Alpha-1,4 glucan phosphorylase (CNAG_06666) in Cryptococcus neoformans

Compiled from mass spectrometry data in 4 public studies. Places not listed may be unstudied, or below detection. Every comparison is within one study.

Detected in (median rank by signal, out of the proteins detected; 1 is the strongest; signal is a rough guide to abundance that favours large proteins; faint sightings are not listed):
• cultured cells: rank 520 of 2700 (3 studies, 220 to 810)

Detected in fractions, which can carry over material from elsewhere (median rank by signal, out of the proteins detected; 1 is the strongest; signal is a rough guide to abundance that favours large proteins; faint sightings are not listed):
• cultured cells, cytoplasm: rank 200 of 820 (1 study)

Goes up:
• Cryptococcus neoformans KN99 cells | DMEM at 37°C and 5% CO2 vs YPD at 30°C, wild type | 4.8x (n=4)

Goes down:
• Cryptococcus neoformans serotype A strains cultured in YPD broth | hypervirulent isolate UgCl422 vs reference strain KN99α | 2x (n=4)